Mus musculus Xrcc6 X-ray repair cross-complementing protein 6 [P23475]

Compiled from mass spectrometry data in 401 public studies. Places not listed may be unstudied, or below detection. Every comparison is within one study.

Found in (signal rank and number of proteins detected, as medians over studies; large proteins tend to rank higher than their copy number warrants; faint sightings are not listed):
- NSC-34 cells  no. 540 of 6300 (1 study)
- lymph node T cells  no. 680 of 7000 (1 study)
- spermatogonia  no. 690 of 5900 (2 studies, 670 to 710)
- B16 cells  no. 670 of 5600 (1 study)
- gastruloids  no. 650 of 5000 (1 study)
- T cells  no. 730 of 6100 (3 studies, 590 to 1900)
- KPK cells  no. 640 of 3700 (1 study)
- CGR8 cells  no. 840 of 6000 (1 study)
- pluripotent stem cells  no. 910 of 7000 (1 study)
- naive CD8+ T cells  no. 770 of 4700 (2 studies, 510 to 1000)
- spermatocytes  no. 1000 of 7000 (1 study)
- B16-F10 cells  no. 1100 of 7400 (1 study)
- embryo head  no. 1100 of 7400 (1 study)
- mini-oocytes  no. 980 of 6000 (1 study)
- N9 microglia  no. 1100 of 6300 (1 study)
- embryonic stem cells  no. 1000 of 5000 (25 studies, middle half 720 to 1300)
- T-cell blasts  no. 950 of 4100 (1 study)
- activated splenocytes  no. 1100 of 5000 (1 study)
- Th2 cells  no. 1300 of 7200 (2 studies, 830 to 1700)
- marginal zone B cells  no. 1100 of 4900 (1 study)
- MH22a cells  no. 1200 of 6300 (1 study)
- splenic marginal zone B cells  no. 1100 of 4900 (1 study)
- immortalized macrophages  no. 1100 of 4900 (1 study)
- B cells  no. 1300 of 6000 (3 studies, 940 to 1300)
- γδT17 cells  no. 1300 of 6100 (1 study)
- spleen B cells  no. 1300 of 5900 (2 studies, 1200 to 1300)
- round spermatids  no. 1300 of 6100 (2 studies, 1100 to 1500)
- bone marrow pro/pre-B cells  no. 1100 of 4200 (1 study)
- CD4+ T cells  no. 1400 of 6600 (8 studies, middle half 1000 to 1600)
- oocytes  no. 910 of 2800 (6 studies, 660 to 1200)
- activated B cells  no. 1500 of 7800 (2 studies, 1200 to 1900)
- full-grown oocytes  no. 1000 of 3200 (2 studies, 770 to 1200)
- LM3 cells  no. 1300 of 5800 (1 study)
- forebrain excitatory neurons  no. 1200 of 4700 (1 study)
- iKras PDAC cells  no. 1300 of 5100 (1 study)
- KP-1 cells  no. 1100 of 3600 (1 study)
- LLC cells  no. 1300 of 5500 (1 study)
- forebrain  no. 1600 of 7600 (1 study)
- natural killer cells  no. 1300 of 4600 (1 study)
- preCFU-E bone marrow progenitors  no. 1200 of 4400 (1 study)
- retinal progenitor cells  no. 1300 of 4700 (1 study)
- cortical astrocytes  no. 1500 of 6500 (1 study)
- CD8+ T cells  no. 1600 of 6600 (13 studies, middle half 1300 to 1700)
- head  no. 1500 of 5800 (1 study)
- fibroblasts  no. 1500 of 6400 (2 studies, 1300 to 1700)
- Pfa1 embryonic fibroblasts  no. 1000 of 2800 (1 study)
- C2C12 cells  no. 1500 of 6100 (2 studies, 1400 to 1600)
- lung fibroblasts  no. 1700 of 7100 (1 study)
- cancer-associated fibroblasts  no. 1500 of 5500 (1 study)
- pancreatic epithelial cells  no. 1500 of 5400 (1 study)
- spinal cord neural stem cells  no. 1500 of 5400 (1 study)
- podocytes  no. 1800 of 7400 (1 study)
- Th17 cells  no. 1400 of 4600 (2 studies, 1000 to 1800)
- neuroblastoma tumor  no. 1900 of 8200 (2 studies, 1800 to 1900)
- NCU10K cells  no. 1200 of 3600 (1 study)
- mIMCD-3 cells  no. 1500 of 4700 (1 study)
- large intestine  no. 1800 of 7300 (1 study)
- C2C12 myoblasts  no. 890 of 1700 (1 study)
- pancreatic islets  no. 1800 of 7200 (4 studies, 1500 to 1900)
- anterior presomitic mesoderm  no. 1900 of 7500 (1 study)
- hematopoietic stem cells  no. 850 of 1500 (3 studies, 640 to 1400)
- thymus  no. 1900 of 7800 (3 studies, 1600 to 2200)
- embryo  no. 1600 of 5400 (2 studies, 1500 to 1700)
- naive CD4+ T cells  no. 1400 of 3800 (3 studies, 1000 to 1500)
- cytotoxic T cells  no. 1800 of 6600 (5 studies, 1800 to 2100)
- nucleus pulposus  no. 1500 of 4300 (1 study)
- AML12 cells  no. 1500 of 4100 (3 studies, 1200 to 2300)
- preMegE bone marrow progenitors  no. 1500 of 4200 (1 study)
- posterior presomitic mesoderm  no. 2000 of 7400 (1 study)
- somites  no. 2000 of 7500 (1 study)
- lung adenocarcinoma cells  no. 1700 of 5500 (1 study)
- gastric epithelial cells  no. 1600 of 4400 (1 study)
- ovary  no. 2000 of 6900 (2 studies, 1900 to 2100)
- pre-B cells  no. 1300 of 3000 (2 studies, 1100 to 1500)
- spleen  no. 2000 of 6600 (11 studies, middle half 1400 to 2400)
- Pfa1 cells  no. 1500 of 4100 (1 study)
- circle of Willis  no. 1500 of 4000 (1 study)
- small intestine  no. 1900 of 6000 (2 studies, 1400 to 2400)
- alveolar macrophages  no. 1600 of 4000 (1 study)
- BV-2 cells  no. 2000 of 6200 (3 studies, 1100 to 2400)
- spinal cord stem cell cultures  no. 1800 of 4900 (1 study)
- inhibitory forebrain neurons  no. 1500 of 3800 (1 study)
- cortical neurons  no. 1900 of 5500 (3 studies, 1300 to 2800)
- muscle stem cells  no. 1900 of 5900 (2 studies, 1400 to 2500)
- heart left ventricle  no. 1800 of 5100 (1 study)
- skin fibroblasts  no. 1900 of 5400 (1 study)
- colon epithelium (Mus musculus with Citrobacter rodentium)  no. 2000 of 6300 (1 study)
- embryonic fibroblasts  no. 2100 of 6400 (20 studies, middle half 1500 to 2300)
- cortical GFP-negative cells  no. 1800 of 4700 (1 study)
- embryonic cerebral cortex  no. 2000 of 6200 (2 studies, 1800 to 2200)
- gonadal adipose tissue  no. 2100 of 6400 (1 study)
- cortical cultures (Mus musculus with Human alphaherpesvirus 1)  no. 1700 of 4100 (1 study)
- pancreatic cancer cells  no. 2300 of 7100 (1 study)
- Neuro-2a cells  no. 2200 of 6900 (3 studies, 2100 to 3300)
- hepatocytes  no. 2400 of 7700 (2 studies, 2300 to 2500)
- MII oocytes  no. 2000 of 5200 (3 studies, 1200 to 2400)
- tenocytes  no. 2200 of 6200 (1 study)
- 1-cell embryo  no. 1400 of 2500 (1 study)
- cortical thymic epithelial cells  no. 1500 of 2900 (1 study)
- lung tumor  no. 2000 of 5000 (2 studies, 1300 to 2600)
- diaphragm  no. 2200 of 6100 (1 study)
- bone marrow  no. 2400 of 7600 (2 studies, 1700 to 3100)
- neural retina  no. 2200 of 6200 (2 studies, 2200 to 2300)
- NIH-3T3 cells  no. 2000 of 5300 (6 studies, 1600 to 2400)
- pancreatic cancer organoids  no. 2000 of 5100 (1 study)
- muscle satellite cells  no. 1500 of 2700 (1 study)
- cortical neurons (Mus musculus with West Nile virus)  no. 2000 of 4800 (1 study)
- liver-recruited macrophages  no. 2000 of 4600 (1 study)
- blood progenitor cells  no. 2700 of 8300 (1 study)
- reprogrammed hepatocytes  no. 1800 of 3800 (1 study)
- skin  no. 2200 of 5500 (2 studies, 1100 to 3300)
- small cell lung cancer cells  no. 2200 of 5700 (1 study)
- intestinal organoids  no. 2200 of 5300 (2 studies, 1700 to 2700)
- 2-cell embryo  no. 1400 of 2200 (1 study)
- testis  no. 2300 of 5900 (7 studies, 1400 to 2900)
- MEF cells  no. 2200 of 5100 (1 study)
- primary myoblasts  no. 2400 of 6000 (1 study)
- neural stem cells  no. 1900 of 4000 (3 studies, 1700 to 2000)
- MIN6 cells  no. 2300 of 5600 (2 studies, 1200 to 3400)
- neocortex  no. 2200 of 5100 (1 study)
- lung tumor-derived cells  no. 1400 of 2000 (1 study)
- colon epithelial cells  no. 2400 of 5800 (4 studies, 1500 to 3300)
- lens  no. 1700 of 3100 (2 studies, 1600 to 1900)
- blastocyst  no. 2100 of 4400 (3 studies, 2000 to 3500)
- late 1-cell embryo  no. 2300 of 5200 (2 studies, 2100 to 2400)
- retina  no. 2200 of 4800 (7 studies, 1400 to 3000)
- Paneth cells (Mus musculus with Salmonella enterica)  no. 2100 of 4600 (1 study)
- Paneth cells  no. 2200 of 4600 (1 study)
- intestinal crypts  no. 2000 of 3800 (2 studies, 1900 to 2000)
- Y1 cells  no. 1900 of 3400 (1 study)
- C2C12 myotubes  no. 2000 of 3800 (3 studies, 2000 to 2200)
- Ba/F3 cells  no. 2400 of 5300 (2 studies, 2000 to 2700)
- corpus callosum  no. 2200 of 4500 (1 study)
- mast cells  no. 2700 of 6600 (1 study)
- pancreas  no. 2900 of 7400 (2 studies, 2700 to 3000)
- MPC3 cells  no. 1700 of 2500 (1 study)
- E0771 cells  no. 2600 of 6000 (1 study)
- bEnd.3 cells  no. 2500 of 5600 (1 study)
- kidney  no. 2500 of 5800 (15 studies, middle half 2300 to 2800)
- subcutaneous white adipose tissue  no. 2800 of 7100 (2 studies, 2500 to 3100)
- Hepa 1-6 cells  no. 2700 of 6100 (2 studies, 2400 to 2900)
- stomach  no. 3000 of 7700 (3 studies, 1900 to 4500)
- distal colon  no. 2600 of 6000 (1 study)
- microglia  no. 2700 of 6300 (7 studies, 870 to 4400)
- liver  no. 2500 of 5400 (59 studies, middle half 2100 to 3000)
- calvarial osteoblasts  no. 2400 of 4800 (1 study)
- immortalized bone marrow-derived macrophages  no. 2800 of 6300 (1 study)
- CLU177 cells  no. 2300 of 4100 (1 study)
- quadriceps muscle  no. 2000 of 3100 (1 study)
- late 2-cell embryo  no. 2600 of 5200 (2 studies, 2300 to 3000)
- proximal colon  no. 2800 of 5900 (1 study)
- fetal liver HSPCs  no. 2300 of 3800 (1 study)
- kidney medullary cells  no. 2400 of 4200 (1 study)
- epididymal white adipose tissue  no. 2900 of 6100 (2 studies, 2700 to 3200)
- paw skin  no. 3200 of 6900 (2 studies)
- splenic red pulp macrophages  no. 3100 of 6400 (1 study)
- cardiac outflow tract  no. 3000 of 6200 (1 study)
- cortical cultures  no. 2500 of 4200 (1 study)
- submandibular gland  no. 2400 of 3900 (1 study)
- sublingual gland  no. 2400 of 3900 (1 study)
- colon  no. 2700 of 4800 (7 studies, 1800 to 4300)
- peritoneal mast cells  no. 2700 of 4700 (1 study)
- activated CD4+ T cells  no. 2700 of 4600 (2 studies, 2400 to 2900)
- pericytes  no. 2800 of 5000 (1 study)
- peritoneal exudate cells  no. 2700 of 4700 (1 study)
- astrocytes  no. 3300 of 6800 (2 studies, 3000 to 3700)
- cerebellum  no. 3100 of 6000 (1 study)
- lung  no. 3600 of 7900 (7 studies, 2500 to 5500)
- heart  no. 3200 of 6200 (4 studies, 1500 to 4200)
- ileum  no. 3300 of 6100 (1 study)
- IMG microglial cells  no. 3800 of 7700 (2 studies, 3700 to 3800)
- glomerulus  no. 3300 of 6100 (3 studies, 2500 to 4200)
- brain endothelial cells  no. 3600 of 7200 (1 study)
- J774A.1 cells  no. 3300 of 5900 (1 study)
- glomeruli  no. 4300 of 9700 (1 study)
- thoracic aorta  no. 3900 of 7900 (1 study)
- cecum  no. 2900 of 4200 (1 study)
- colon (Mus musculus with Citrobacter rodentium)  no. 3200 of 4700 (1 study)
- right ventricle  no. 3300 of 4900 (1 study)
- midbrain  no. 3400 of 5100 (1 study)
- kidney tubules  no. 3700 of 6100 (2 studies, 3600 to 3900)
- soleus muscle  no. 3300 of 4800 (1 study)
- femur  no. 3800 of 6200 (1 study)
- skeletal muscle  no. 3900 of 6500 (3 studies, 1900 to 4000)
- intestinal epithelial cells  no. 4100 of 7300 (1 study)
- left ventricle  no. 3500 of 5100 (2 studies, 3300 to 3700)
- sciatic nerve  no. 4100 of 7000 (3 studies, 3900 to 4800)
- RAW264.7 cells  no. 3600 of 5300 (3 studies, 2000 to 3700)
- intestine  no. 4400 of 8000 (1 study)
- forearm bone  no. 4100 of 6400 (1 study)
- visceral adipose tissue  no. 4800 of 8700 (1 study)
- ML-1 cells  no. 4400 of 7000 (1 study)
- striatum  no. 5000 of 8800 (1 study)
- hippocampus  no. 4600 of 7500 (2 studies, 4400 to 4800)
- MutuDC cells  no. 4300 of 6400 (1 study)
- subcutaneous adipose tissue  no. 5000 of 8700 (1 study)
- spinal cord macrophages  no. 4900 of 8400 (1 study)
- dorsal root ganglion  no. 5000 of 8800 (2 studies, 5000 to 5100)
- pelvis  no. 4200 of 6100 (1 study)
- hepatoma cells  no. 5100 of 8600 (1 study)
- bone marrow inflammatory monocytes  no. 4500 of 6700 (1 study)
- primary neurons  no. 5300 of 9200 (1 study)
- brain  no. 4900 of 7700 (6 studies, 2900 to 5500)
- spinal cord  no. 4700 of 6900 (1 study)
- cerebral cortex  no. 5200 of 7800 (2 studies, 4600 to 5700)
- cultured microglia  no. 4900 of 7000 (1 study)

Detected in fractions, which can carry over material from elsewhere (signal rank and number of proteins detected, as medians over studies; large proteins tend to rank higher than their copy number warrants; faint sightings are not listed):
- bone marrow neutrophils, neutrophil extracellular traps (Mus musculus with SFTS virus)  no. 430 of 4200 (1 study)
- early differentiated embryonic stem cells, chromatin  no. 600 of 4200 (1 study)
- epiblast stem cells, chromatin  no. 610 of 4000 (1 study)
- embryonic stem cells, chromatin  no. 610 of 3500 (4 studies, 550 to 850)
- embryonic stem cells, mitotic chromosomes  no. 650 of 3100 (1 study)
- embryonic stem cells, cytosol  no. 740 of 3300 (1 study)
- liver, pericentric heterochromatin  no. 640 of 2100 (1 study)
- embryonic stem cells, nucleus  no. 920 of 4200 (3 studies, 880 to 1600)
- T-cell blasts, exosomes  no. 900 of 3500 (1 study)
- C2C12 cells, cytoplasm  no. 1300 of 6900 (1 study)
- embryonic stem cells, nuclear extract  no. 940 of 3800 (1 study)
- stem cells, chromatin  no. 1100 of 4300 (1 study)
- pancreas, soluble fraction  no. 1100 of 4000 (1 study)
- pluripotent stem cells, chromatin  no. 1400 of 5600 (1 study)

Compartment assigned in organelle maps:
- nucleus  liver

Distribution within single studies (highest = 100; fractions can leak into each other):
- spleen 100, thymus 83, lung 8
- MII oocytes 100, late 1-cell embryo 94, late 2-cell embryo 67, blastocyst 63, down to morula 45
- microglia 100, BV-2 cells 75, cultured microglia 9
- liver 100, kidney 89, brain 38
- heart 100, liver 86, small intestine 70, large intestine 62, down to subcutaneous white adipose tissue 40
- paw skin 100, sciatic nerve 65, dorsal root ganglion 49, dorsal spinal cord 39
- fractions of neural stem cells: cytosol 100, whole 53, nucleus 36
- fractions of 4T1 cells: small extracellular vesicles 100, 2800 g pellet 31, blebbisomes 23, large extracellular vesicles 23, down to motile vesicles 7

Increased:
- whole aorta of Srf-floxed mice treated with tamoxifen; smooth muscle Srf knockout vs Cre-negative control: 1.5× (n=6)
- B cells purified from lymph nodes of adult C57BL/6 mice; anti-CD40 (40 h) vs naive: 11× (n=3)
- B cells purified from lymph nodes of adult C57BL/6 mice; anti-IgM (40 h) vs naive: 4× (n=3)
- B cells purified from lymph nodes of adult C57BL/6 mice; anti-IgM + anti-CD40 (40 h) vs naive: 3.7× (n=3)
- B cells purified from lymph nodes of adult C57BL/6 mice; anti-IgM + anti-CD40 + IL-4 (40 h) vs naive: 2.2× (n=3)
- cytoplasmic fraction of bone marrow cells from INR leukemic mice co-cultured with bone marrow endothelial cells; Compound 27 Elovl1 inhibitor (5 days) vs vehicle: 1.7× (n=3)
- membrane fraction of bone marrow cells from INR leukemic mice co-cultured with bone marrow endothelial cells; Compound 27 Elovl1 inhibitor (7 days) vs vehicle: 1.5× (n=3)
- mouse embryonic fibroblasts and early iPSC colonies during reprogramming with Yamanaka factors; day 3 vs day 0 of reprogramming, wild-type: 1.8× (n=3)
- mouse embryonic fibroblasts and early iPSC colonies during reprogramming with Yamanaka factors; day 3 vs day 0 of reprogramming, CYLD-deficient: 1.8× (n=3)
- gastrocnemius muscle of adult male mice; COX10 knockout vs wild type: 2.7× (n=3)
- NP-40 soluble fraction of left ventricles of 14-17 week old mice; Rbm20 P635L knock-in vs wild type: 1.4× (n=6)
- NP-40 soluble fraction of left ventricles of 14-17 week old mice; Rbm20 R636Q knock-in vs wild type: 1.6× (n=6)
- liver of C57BL/6N-background mice; Apc/Smad4 intestinal cancer cachexia vs wild-type littermates, females: 1.6× (n=2)
- liver of mice; liver-specific Lonp1 knockout vs wild type: 1.6× (n=3)
- mouse NIH-3T3 fibroblasts; valinomycin with oleic acid vs valinomycin alone: quantified only in Valinomycin + oleic acid (n=3)
- testis of six-week-old male C57 mice; NHWD870 (4 mg/kg, 3 weeks) vs untreated: 1.4× (n=3)

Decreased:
- membrane fraction of bone marrow cells from INR leukemic mice cultured ex vivo; methyl beta-cyclodextrin (24 h) vs vehicle: 1.5× (n=3)
- brain of C57BL/6J mice; 4 weeks vs 1 week of age: 1.6× (n=9)
- cultured Kras-driven mouse cancer cells (PMXS vector control line); interferon gamma vs untreated: 1.3× (n=3)
- EpCAM+ colonic epithelial cells sorted from distal colon of C57BL/6 mice; wild-type C. rodentium-attached cells (6 dpi) vs uninfected: 1.8× (n=3)
- EpCAM+ colonic epithelial cells sorted from distal colon of C57BL/6 mice; CRM12 C. rodentium-attached cells (6 dpi) vs uninfected: 1.8× (n=3)
- mouse embryonic fibroblasts and early iPSC colonies during reprogramming with Yamanaka factors; CYLD-deficient vs wild-type, day 3 of reprogramming: 1.5× (n=3)
- mouse embryonic stem cell-derived gastruloids; 72 h vs 0 h: 1.5× (n=3)
- mouse embryonic stem cell-derived gastruloids; 120 h vs 0 h: 1.5× (n=3)
- medium conditioned for 24 h by gonadal white adipose tissue adipocytes from high-fat-diet-fed mice; medium from Atg7 knockout adipocytes vs medium from wild type adipocytes, both on high-fat diet: 2.1× (n=4)
- intestinal epithelial cells isolated from the colon of mice; wild-type Citrobacter rodentium infection vs uninfected: 1.4× (n=2)
- mini-gut organoids grown from mouse Lgr5+ intestinal stem cells in Matrigel; differentiated enterocyte-like state (Wnt inhibition with IWP-2) vs crypt-like state (Wnt stimulation with CHIR99021): 1.6× (n=3)
- mini-gut organoids grown in Matrigel from mouse Lgr5+ intestinal stem cells; differentiated (Wnt inhibition, IWP-2) vs crypt-like (Wnt stimulation, CHIR99021): 1.6× (n=3)
- cytoplasmic fraction of livers from 3-month-old C57BL/6 mice; hepatocyte-specific Atg7 knockout vs control: 1.7×
- MutuDC dendritic cell line from mouse; CpG vs mock: 1.6× (n=3)
- oocytes isolated from mouse ovaries; postnatal day 5 vs day 2: 1.7× (n=6)
- pancreatic islets of female mice; beta-cell Vps41 knockout vs floxed control: 1.9× (n=3)
- islets of Langerhans from young adult mice; beta-cell Atg7 knockout vs littermate control: 1.3× (n=3)
- right ventricle of mice; Pkp2 conditional knockout vs control: 1.4× (n=5)
- subcutaneous white adipose tissue of male C57BL/6J mice; cold (5 °C) vs thermoneutral (30 °C), 3 weeks: 1.6× (n=5)

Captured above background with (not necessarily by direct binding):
- streptavidin pull-downs of EdU-labelled DNA-bound proteins from murine polyomavirus-infected C57 mouse embryonic fibroblasts; EdU pulse vs DMSO control, harvested immediately: quantified only in Pulse EdU (n=5)
- anti-GFP pull-downs from nuclear extracts of mouse E14 embryonic stem cells; Mta2-GFP pull-down vs untagged control pull-down: quantified only in Mta2 bait (n=3, technical repeats)
- anti-GFP pull-downs from nuclear extracts of mouse E14 embryonic stem cells; Mta2-GFP pull-down vs untagged control pull-down, both after Mbd3 deletion: quantified only in Mta2 bait Mbd3 deleted (n=3, technical repeats)
- pull-downs with avidin beads from mouse liver lysate; RACK2 pull-down vs beads without RACK2, both with 10 uM KIKIC peptide: 4× (n=2)
- streptavidin pull-downs from mouse N2a cells stably expressing myc-APEX2-CCNF; APEX2-CCNF biotinylation with biotin-phenol vs without biotin-phenol: 2.1× (n=3)
- nucleic acid affinity pull-downs from lysates of mouse RAW 264.7 macrophages; double-stranded ISD vs single-stranded ISD DNA: 3.2× (n=4)

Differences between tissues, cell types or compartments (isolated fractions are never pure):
- extracellular vesicles from mouse 4T1 breast cancer cells; MoVes vs small EVs: 12× lower (n=3)
- extracellular vesicles from mouse 4T1 breast cancer cells; MoVes vs large EVs: 3.5× lower (n=3)
- Mus musculus; GFP-positive interneurons vs GFP-negative cells, both sham: 1.6× higher (n=6)
- Mus musculus; kidney vs brain: 1.5× higher (n=2)
- Mus musculus; kidney vs brain: 2.3× higher (n=2)
- Mus musculus; Lgr5-high cells vs Lgr5-low cells: 1.5× higher (n=12)
- Mus musculus; liver vs brain: 1.7× higher (n=2)
- Mus musculus; liver vs brain: 2.6× higher (n=2)
- Mus musculus nuclear extract; lung vs liver, ZT7: 2.7× lower (n=3)
- Mus musculus nuclear extract; lung vs liver, ZT10: 2.7× lower (n=3)
- mouse neural stem cells; nucleus vs cytosol: 2.8× lower (n=4)
- Mus musculus T-cell blasts; exosomes vs parental cell lysate: 6.3× lower (n=3)
- Mus musculus T-cell blasts; TIS vs parental cell lysate: 12× lower (n=3)

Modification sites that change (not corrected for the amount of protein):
- S518 phosphorylation (P23475): ULK1/ULK2 double knockout mouse embryonic fibroblasts; HBSS starvation (1 h) vs fed DMEM, in ULK1-re-expressing cells: 1.6× lower (n=5)
- S518 phosphorylation (P23475): Erk1-knockout, Erk2-null mouse embryonic stem cells expressing analogue-sensitive Erk2 Q103A and inducible cRAF-ErT2; 4OHT induction of cRAF-ErT2 (2 h) vs non-induced, both with DMSO: 11× higher (n=3)
- S518 phosphorylation (P23475): Erk1-knockout, Erk2-null mouse embryonic stem cells expressing analogue-sensitive Erk2 Q103A and inducible cRAF-ErT2; 1-NM-PP1 vs DMSO pretreatment, both with 4OHT induction: 3.8× lower (n=3)
- S518 phosphorylation (P23475): mouse NIH3T3 cell clones stably expressing human Erk1; day 3 vs day 1 after plating, wild-type Erk1: 2.7× higher (n=3)
- S518 phosphorylation (P23475): mouse NIH3T3 cell clones stably expressing human Erk1; BVD-523 vs no inhibitor, wild-type Erk1, day 3: 4.3× lower (n=3)
- S558 phosphorylation (P23475): ULK1/ULK2 double knockout mouse embryonic fibroblasts; HBSS starvation (1 h) vs fed DMEM, in ULK1-re-expressing cells: 1.8× lower (n=5)